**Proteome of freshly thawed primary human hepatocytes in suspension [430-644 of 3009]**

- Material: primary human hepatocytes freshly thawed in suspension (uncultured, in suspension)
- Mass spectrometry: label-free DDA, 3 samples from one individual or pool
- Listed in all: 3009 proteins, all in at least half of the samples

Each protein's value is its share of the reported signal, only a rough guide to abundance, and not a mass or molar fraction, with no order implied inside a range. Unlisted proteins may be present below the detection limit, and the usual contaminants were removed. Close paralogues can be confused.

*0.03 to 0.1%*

| Gene | Accession | Description |
| --- | --- | --- |
| AASS | Q9UDR5 | Alpha-aminoadipic semialdehyde synthase, mitochondrial |
| ACAD11 | Q709F0 | Acyl-CoA dehydrogenase family member 11 |
| ACOX2 | Q99424 | Peroxisomal acyl-coenzyme A oxidase 2 |
| ACSM5 | Q6NUN0 | Acyl-coenzyme A synthetase ACSM5, mitochondrial |
| ACSS2 | Q9NR19 | Acetyl-coenzyme A synthetase, cytoplasmic |
| ACSS3 | Q9H6R3 | Acyl-CoA synthetase short-chain family member 3, mitochondrial |
| ADHFE1 | Q8IWW8 | Hydroxyacid-oxoacid transhydrogenase, mitochondrial |
| ALDH3A2 | P51648 | Aldehyde dehydrogenase family 3 member A2 |
| ALDH5A1 | P51649 | Succinate-semialdehyde dehydrogenase, mitochondrial |
| ALDOC | P09972 | Fructose-bisphosphate aldolase C |
| APMAP | Q9HDC9 | Adipocyte plasma membrane-associated protein |
| ARF4 | P18085 | ADP-ribosylation factor 4 |
| ASGR1 | P07306 | Asialoglycoprotein receptor 1 |
| ASGR2 | P07307 | Asialoglycoprotein receptor 2 |
| ASPDH | A6ND91 | Aspartate dehydrogenase domain-containing protein |
| BDH2 | Q9BUT1 | Dehydrogenase/reductase SDR family member 6 |
| C4B | P0C0L5 | Complement C4-B |
| CCT5 | P48643 | T-complex protein 1 subunit epsilon |
| CCT6A | P40227 | T-complex protein 1 subunit zeta |
| CISD1 | Q9NZ45 | CDGSH iron-sulfur domain-containing protein 1 |
| CPT1A | P50416 | Carnitine O-palmitoyltransferase 1, liver isoform |
| CRAT | P43155 | Carnitine O-acetyltransferase |
| CSTB | P04080 | Cystatin-B |
| DDOST | P39656 | Dolichyl-diphosphooligosaccharide--protein glycosyltransferase 48 kDa subunit |
| DLD | P09622 | Dihydrolipoyl dehydrogenase, mitochondrial |
| DLST | P36957 | Dihydrolipoyllysine-residue succinyltransferase component of 2-oxoglutarate dehydrogenase complex, mitochondrial |
| ECHDC2 | Q86YB7 | Enoyl-CoA hydratase domain-containing protein 2, mitochondrial |
| ECI1 | P42126 | Enoyl-CoA delta isomerase 1, mitochondrial |
| EEF1D | P29692 | Elongation factor 1-delta |
| EIF4A1 | P60842 | Eukaryotic initiation factor 4A-I |
| FAHD1 | Q6P587 | Oxaloacetate tautomerase FAHD1, mitochondrial |
| FDPS | P14324 | Farnesyl pyrophosphate synthase |
| FLNB | O75369 | Filamin-B |
| FMO5 | P49326 | Flavin-containing monooxygenase 5 |
| GALE | Q14376 | UDP-glucose 4-epimerase |
| GAMT | Q14353 | Guanidinoacetate N-methyltransferase |
| GCDH | Q92947 | Glutaryl-CoA dehydrogenase, mitochondrial |
| HEBP1 | Q9NRV9 | Heme-binding protein 1 |
| HMGB1/HMGB1P1 | P09429 | High mobility group protein B1 |
| HNRNPA3 | P51991 | Heterogeneous nuclear ribonucleoprotein A3 |
| HNRNPU | Q00839 | Heterogeneous nuclear ribonucleoprotein U |
| HSPA1A/HSPA1B | P0DMV8 | Heat shock 70 kDa protein 1A |
| LACTB2 | Q53H82 | Endoribonuclease LACTB2 |
| LDHD | Q86WU2 | Probable D-lactate dehydrogenase, mitochondrial |
| LHPP | Q9H008 | Phospholysine phosphohistidine inorganic pyrophosphate phosphatase |
| LMAN2 | Q12907 | Vesicular integral-membrane protein VIP36 |
| LMNA | P02545 | Prelamin-A/C |
| LRPPRC | P42704 | Leucine-rich PPR motif-containing protein, mitochondrial |
| MPC1 | Q9Y5U8 | Mitochondrial pyruvate carrier 1 |
| MPC2 | O95563 | Mitochondrial pyruvate carrier 2 |
| MSN | P26038 | Moesin |
| MYH14 | Q7Z406 | Myosin-14 |
| NCL | P19338 | Nucleolin |
| NDUFA10 | O95299 | NADH dehydrogenase [ubiquinone] 1 alpha subcomplex subunit 10, mitochondrial |
| NDUFV1 | P49821 | NADH dehydrogenase [ubiquinone] flavoprotein 1, mitochondrial |
| NME1 | P15531 | Nucleoside diphosphate kinase A |
| NME2/NME2P1 | P22392 | Nucleoside diphosphate kinase B |
| NUDT5 | Q9UKK9 | ADP-sugar pyrophosphatase |
| OLA1 | Q9NTK5 | Obg-like ATPase 1 |
| PIPOX | Q9P0Z9 | Peroxisomal sarcosine oxidase |
| PLS3 | P13797 | Plastin-3 |
| PPA2 | Q9H2U2 | Inorganic pyrophosphatase 2, mitochondrial |
| PRKAB2 | O43741 | 5'-AMP-activated protein kinase subunit beta-2 |
| PSMA2 | P25787 | Proteasome subunit alpha type-2 |
| PSMA4 | P25789 | Proteasome subunit alpha type-4 |
| PSMA5 | P28066 | Proteasome subunit alpha type-5 |
| PSMB3 | P49720 | Proteasome subunit beta type-3 |
| RAB1B | Q9H0U4 | Ras-related protein Rab-1B |
| RAP1B/RAP1BL | P61224 | Ras-related protein Rap-1b |
| RBP4 | P02753 | Retinol-binding protein 4 |
| RGN | Q15493 | Regucalcin |
| RPL10A | P62906 | Large ribosomal subunit protein uL1 |
| RPL14 | P50914 | Large ribosomal subunit protein eL14 |
| RPL17 | P18621 | Large ribosomal subunit protein uL22 |
| RPL21 | P46778 | Large ribosomal subunit protein eL21 |
| RPL22 | P35268 | Large ribosomal subunit protein eL22 |
| RPL23A | P62750 | Large ribosomal subunit protein uL23 |
| RPL27A | P46776 | Large ribosomal subunit protein uL15 |
| RPL5 | P46777 | Large ribosomal subunit protein uL18 |
| RPL7A | P62424 | Large ribosomal subunit protein eL8 |
| RPL9 | P32969 | Large ribosomal subunit protein uL6 |
| RPS12 | P25398 | Small ribosomal subunit protein eS12 |
| RPS14 | P62263 | Small ribosomal subunit protein uS11 |
| RPS18 | P62269 | Small ribosomal subunit protein uS13 |
| RPS25 | P62851 | Small ribosomal subunit protein eS25 |
| RPS5 | P46782 | Small ribosomal subunit protein uS7 |
| RPS6 | P62753 | Small ribosomal subunit protein eS6 |
| RPS8 | P62241 | Small ribosomal subunit protein eS8 |
| SDHC | Q99643 | Succinate dehydrogenase cytochrome b560 subunit, mitochondrial |
| SEC23A | Q15436 | Protein transport protein Sec23A |
| SEC61B | P60468 | Protein transport protein Sec61 subunit beta |
| SLC25A20 | O43772 | Mitochondrial carnitine/acylcarnitine carrier protein |
| SND1 | Q7KZF4 | Staphylococcal nuclease domain-containing protein 1 |
| SPR | P35270 | Sepiapterin reductase |
| SSR4 | P51571 | Translocon-associated protein subunit delta |
| STBD1 | O95210 | Starch-binding domain-containing protein 1 |
| STOM | P27105 | Stomatin |
| SURF4 | O15260 | Surfeit locus protein 4 |
| TMED10 | P49755 | Transmembrane emp24 domain-containing protein 10 |
| TMED5 | Q9Y3A6 | Transmembrane emp24 domain-containing protein 5 |
| TMEM256 | Q8N2U0 | Transmembrane protein 256 |
| TPM4 | P67936 | Tropomyosin alpha-4 chain |
| UBA1 | P22314 | Ubiquitin-like modifier-activating enzyme 1 |
| UQCRFS1/UQCRFS1P1 | P47985 | Cytochrome b-c1 complex subunit Rieske, mitochondrial |
| UQCRQ | O14949 | Cytochrome b-c1 complex subunit 8 |
| VDAC2 | P45880 | Non-selective voltage-gated ion channel VDAC2 |
| XDH | P47989 | Xanthine dehydrogenase/oxidase |
| YWHAG | P61981 | 14-3-3 protein gamma |

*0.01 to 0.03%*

| Gene | Protein id | Description |
| --- | --- | --- |
| ACSF2 | Q96CM8 | Medium-chain acyl-CoA ligase ACSF2, mitochondrial |
| ADH7 | P40394 | All-trans-retinol dehydrogenase [NAD(+)] ADH7 |
| ADI1 | Q9BV57 | Acireductone dioxygenase |
| ADK | P55263 | Adenosine kinase |
| AHCYL1 | O43865 | S-adenosylhomocysteine hydrolase-like protein 1 |
| ANXA2/ANXA2P2 | P07355 | Annexin A2 |
| APOC3 | P02656 | Apolipoprotein C-III |
| AQP9 | O43315 | Aquaporin-9 |
| ARF1 | P84077 | ADP-ribosylation factor 1 |
| ARL8A | Q96BM9 | ADP-ribosylation factor-like protein 8A |
| ATP1B1 | P05026 | Sodium/potassium-transporting ATPase subunit beta-1 |
| ATP5ME | P56385 | ATP synthase F(0) complex subunit e, mitochondrial |
| BCKDHA | P12694 | 2-oxoisovalerate dehydrogenase subunit alpha, mitochondrial |
| BCKDHB | P21953 | 2-oxoisovalerate dehydrogenase subunit beta, mitochondrial |
| C3 | P01024 | Complement C3 |
| CAPZA2 | P47755 | F-actin-capping protein subunit alpha-2 |
| CCT2 | P78371 | T-complex protein 1 subunit beta |
| CERS2 | Q96G23 | Ceramide synthase 2 |
| CLASP1 | Q7Z460 | CLIP-associating protein 1 |
| COX6A1 | P12074 | Cytochrome c oxidase subunit 6A1, mitochondrial |
| COX6C | P09669 | Cytochrome c oxidase subunit 6C |
| COX7A2 | P14406 | Cytochrome c oxidase subunit 7A2, mitochondrial |
| CPOX | P36551 | Oxygen-dependent coproporphyrinogen-III oxidase, mitochondrial |
| CS | O75390 | Citrate synthase, mitochondrial |
| CTNNA1 | P35221 | Catenin alpha-1 |
| CTSL | P07711 | Procathepsin L |
| CTSZ | Q9UBR2 | Cathepsin Z |
| CYP2D6/CYP2D7 | P10635 | Cytochrome P450 2D6 |
| CYP8B1 | Q9UNU6 | 7-alpha-hydroxycholest-4-en-3-one 12-alpha-hydroxylase |
| DDX39B | Q13838 | Spliceosome RNA helicase DDX39B |
| DHCR7 | Q9UBM7 | 7-dehydrocholesterol reductase |
| DHRS4 | Q9BTZ2 | Dehydrogenase/reductase SDR family member 4 |
| EEA1 | Q15075 | Early endosome antigen 1 |
| EPB41 | P11171 | Protein 4.1 |
| ETHE1 | O95571 | Persulfide dioxygenase ETHE1, mitochondrial |
| FBL | P22087 | rRNA 2'-O-methyltransferase fibrillarin |
| FGGY | Q96C11 | FGGY carbohydrate kinase domain-containing protein |
| FKBP1A | P62942 | Peptidyl-prolyl cis-trans isomerase FKBP1A |
| FUOM | A2VDF0 | Fucose mutarotase |
| GALT | P07902 | Galactose-1-phosphate uridylyltransferase |
| GBA3 | Q9H227 | Cytosolic beta-glucosidase |
| GLRX | P35754 | Glutaredoxin-1 |
| GNAI2 | P04899 | Guanine nucleotide-binding protein G(i) subunit alpha-2 |
| GNB1 | P62873 | Guanine nucleotide-binding protein G(I)/G(S)/G(T) subunit beta-1 |
| GNMT | Q14749 | Glycine N-methyltransferase |
| GNPNAT1 | Q96EK6 | Glucosamine 6-phosphate N-acetyltransferase |
| GSR | P00390 | Glutathione reductase, mitochondrial |
| H2BC3/H2BC21/H2BC17/… | P33778 | Histone H2B type 1-B |
| HDHD3 | Q9BSH5 | Haloacid dehalogenase-like hydrolase domain-containing protein 3 |
| HDLBP | Q00341 | Vigilin |
| HNRNPA1/HNRNPA1L3/HNRNPA1L2 | P09651 | Heterogeneous nuclear ribonucleoprotein A1 |
| HNRNPD | Q14103 | Heterogeneous nuclear ribonucleoprotein D0 |
| HNRNPF | P52597 | Heterogeneous nuclear ribonucleoprotein F |
| HPGD | P15428 | 15-hydroxyprostaglandin dehydrogenase [NAD(+)] |
| HSD17B8 | Q92506 | (3R)-3-hydroxyacyl-CoA dehydrogenase |
| ISOC1 | Q96CN7 | Isochorismatase domain-containing protein 1 |
| MATR3 | P43243 | Matrin-3 |
| MCCC1 | Q96RQ3 | Methylcrotonoyl-CoA carboxylase subunit alpha, mitochondrial |
| MCCC2 | Q9HCC0 | Methylcrotonoyl-CoA carboxylase beta chain, mitochondrial |
| MCEE | Q96PE7 | Methylmalonyl-CoA epimerase, mitochondrial |
| MPDU1 | O75352 | Mannose-P-dolichol utilization defect 1 protein |
| MYL12B | O14950 | Myosin regulatory light chain 12B |
| NANS | Q9NR45 | N-acetylneuraminate-9-phosphate synthase |
| NDUFA9 | Q16795 | NADH dehydrogenase [ubiquinone] 1 alpha subcomplex subunit 9, mitochondrial |
| NDUFS1 | P28331 | NADH-ubiquinone oxidoreductase 75 kDa subunit, mitochondrial |
| NNMT | P40261 | Nicotinamide N-methyltransferase |
| PCCA | P05165 | Propionyl-CoA carboxylase alpha chain, mitochondrial |
| PCCB | P05166 | Propionyl-CoA carboxylase beta chain, mitochondrial |
| PCK1 | P35558 | Phosphoenolpyruvate carboxykinase, cytosolic [GTP] |
| PCYT2 | Q99447 | Ethanolamine-phosphate cytidylyltransferase |
| PECR | Q9BY49 | Peroxisomal trans-2-enoyl-CoA reductase |
| PON2 | Q15165 | Serum paraoxonase/arylesterase 2 |
| PPA1 | Q15181 | Inorganic pyrophosphatase |
| PPP2R1A | P30153 | Serine/threonine-protein phosphatase 2A 65 kDa regulatory subunit A alpha isoform |
| PSMA3 | P25788 | Proteasome subunit alpha type-3 |
| PSMB1 | P20618 | Proteasome subunit beta type-1 |
| PSMB2 | P49721 | Proteasome subunit beta type-2 |
| PSMB7 | Q99436 | Proteasome subunit beta type-7 |
| RAB6A | P20340 | Ras-related protein Rab-6A |
| RDH11 | Q8TC12 | Retinol dehydrogenase 11 |
| RPL11 | P62913 | Large ribosomal subunit protein uL5 |
| RPL13 | P26373 | Large ribosomal subunit protein eL13 |
| RPL18 | Q07020 | Large ribosomal subunit protein eL18 |
| RPL26L1/RPL26 | Q9UNX3 | Ribosomal protein uL24-like |
| RPL27 | P61353 | Large ribosomal subunit protein eL27 |
| RPS15A | P62244 | Small ribosomal subunit protein uS8 |
| RPS19 | P39019 | Small ribosomal subunit protein eS19 |
| RPS28 | P62857 | Small ribosomal subunit protein eS28 |
| RPS3 | P23396 | Small ribosomal subunit protein uS3 |
| RPS9 | P46781 | Small ribosomal subunit protein uS4 |
| SCLY | Q96I15 | Selenocysteine lyase |
| SET/SETSIP | Q01105 | Protein SET |
| SPTBN1 | Q01082 | Spectrin beta chain, non-erythrocytic 1 |
| SSR1 | P43307 | Translocon-associated protein subunit alpha |
| ST13/ST13P5/ST13P4 | P50502 | Hsc70-interacting protein |
| STEAP3 | Q658P3 | Metalloreductase STEAP3 |
| STOML2 | Q9UJZ1 | Stomatin-like protein 2, mitochondrial |
| TACO1 | Q9BSH4 | Translational activator of cytochrome c oxidase 1 |
| TMED7 | Q9Y3B3 | Transmembrane emp24 domain-containing protein 7 |
| TMED9 | Q9BVK6 | Transmembrane emp24 domain-containing protein 9 |
| TUBA4A | P68366 | Tubulin alpha-4A chain |
| TXNDC17 | Q9BRA2 | Thioredoxin domain-containing protein 17 |
| TXNRD2 | Q9NNW7 | Thioredoxin reductase 2, mitochondrial |
| UROC1 | Q96N76 | Urocanate hydratase |
| VDAC3 | Q9Y277 | Non-selective voltage-gated ion channel VDAC3 |
| YWHAB | P31946 | 14-3-3 protein beta/alpha |
| ZMPSTE24 | O75844 | CAAX prenyl protease 1 homolog |